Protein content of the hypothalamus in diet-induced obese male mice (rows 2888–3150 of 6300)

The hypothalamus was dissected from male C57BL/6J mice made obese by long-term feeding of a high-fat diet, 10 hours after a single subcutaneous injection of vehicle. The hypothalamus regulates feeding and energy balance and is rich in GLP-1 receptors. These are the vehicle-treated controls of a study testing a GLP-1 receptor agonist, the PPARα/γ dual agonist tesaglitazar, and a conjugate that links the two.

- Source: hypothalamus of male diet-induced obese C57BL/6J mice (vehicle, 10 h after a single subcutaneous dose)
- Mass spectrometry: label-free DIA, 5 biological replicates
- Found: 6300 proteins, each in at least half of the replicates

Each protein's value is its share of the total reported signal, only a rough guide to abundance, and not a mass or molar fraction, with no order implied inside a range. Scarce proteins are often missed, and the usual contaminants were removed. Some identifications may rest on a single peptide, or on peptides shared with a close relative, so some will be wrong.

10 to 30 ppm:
- Abcg2
- Abhd6
- Acad8
- Ache
- Adarb1
- Adcy9
- Adgra1
- Adpgk
- Aimp1
- Alkbh5
- Ankmy2
- Ankrd29
- Ankrd34a
- Anks1b
- Anln
- Aplp2
- Arfgap2
- Arfgef1
- Arhgap23
- Arhgap44
- Armcx3
- Arsa
- Asap2
- Atg3
- Atl2
- B2m
- Babam1
- Bid
- Bmerb1
- Borcs8
- Bpnt2
- Cacna1a
- Cacna1b
- Cad
- Casc3
- Cbr4
- Cbs
- Cc2d1a
- Ccdc136
- Ccz1
- Cdc16
- Cetn2
- Chd4
- Chkb
- Ciapin1
- Cisd3
- Clcn6
- Clmn
- Cmtm5
- Cnnm2
- Commd9
- Comt
- Cpm
- Crebzf
- Crocc
- Ctnna1
- Ctps2
- Dcakd
- Dctn5
- Ddhd2
- Ddx19a
- Ddx42
- Dguok
- Dhrs7
- Dkc1
- Dmac2l
- Dmwd
- Dnajc7
- Dnm2
- Dock1
- Eif4ebp2
- Emc1
- Epb41
- Ephx2
- Eri3
- Exoc6b
- Exoc8
- Fam171a2
- Fbxl15
- Fdx2
- Fkbp5
- Fmn2
- Fmnl2
- Fnta
- Fntb
- Gabrb1
- Gas7
- Gfra1
- Gfus
- Glb1
- Gm21992
- Gmds
- Gprasp1
- Grid1
- Gsk3a
- H3c2
- Hccs
- Hectd3
- Hnrnpf
- Hrg
- Igbp1
- Igkc
- Isoc2a
- Itgb1
- Itih2
- Jagn1
- Jam3
- Kazn
- Kcna3
- Kcnd2
- Kcnma1
- Klhl22
- Ktn1
- Lactb2
- Lage3
- Lamtor1
- Lemd3
- Limch1
- Lrfn5
- Lsm8
- Lxn
- Lynx1
- Maged1
- Map2k7
- Mb21d2
- Mpdz
- Mras
- Mrpl46
- Mrps22
- Msrb2
- Mtarc2
- Mup8
- Myl9
- Mzt2
- Naa10
- Naa35
- Naa50
- Nceh1
- Ncln
- Nedd4l
- Nlgn2
- Nlgn4l
- Nptxr
- Nrbp2
- Nrp2
- Nudt5
- Nup62
- Osbpl6
- Oscp1
- P33monox
- Pank4
- Pcdha5
- Pcnp
- Pcsk1
- Pde12
- Pdpr
- Pfdn5
- Pgam2
- Pi4k2a
- Pip4p2
- Plgrkt
- Plppr4
- Plxnc1
- Pnn
- Pnpla6
- Polr2i
- Ppp1r12a
- Ppp6r3
- Prkaa1
- Prkcd
- Prkci
- Psmb3
- Ptpra
- Ptrhd1
- Q8R092 (Protein C1orf43 homolog)
- Q8VE95 (UPF0598 protein C8orf82 homolog)
- Qars1
- Rab12
- Rab9a
- Ramac
- Rgs17
- Rnf126
- Rnf7
- Rpl38
- Rprd1a
- Rps15
- Rras
- Samhd1
- Scrg1
- Sec23b
- Setd3
- Sf3b1
- Sf3b5
- Shank3
- Shd
- Shmt2
- Skt
- Slc39a12
- Slc9a1
- Slk
- Smarce1
- Smpd1
- Snap29
- Snrnp70
- Snrpb
- Sos1
- Spire1
- Spryd7
- Srrm2
- Ssbp1
- Steap3
- Stoml2
- Stx4
- Stx8
- Stxbp3
- Suox
- Syne1
- Syt7
- Sytl2
- Tbc1d9b
- Tbce
- Th
- Tk2
- Tmem177
- Tmem179
- Tmem222
- Tns1
- Tns3
- Top2b
- Trappc9
- Trpv2
- Tsc22d2
- Tsr2
- Ttc9
- Tubgcp3
- Uap1
- Ube2f
- Ube2q1
- Ubr4
- Ubxn6
- Uprt
- Uros
- Usp24
- Vcpip1
- Vipas39
- Vkorc1
- Vmp1
- Vps11
- Vps13a
- Vps25
- Vps33b
- Vps41
- Vwa8
- Washc2
- Washc4
- Wdr41
- Wnk2
- Yes1
- Yipf4
- Yipf5
- Ylpm1
- Zfr
- Znf428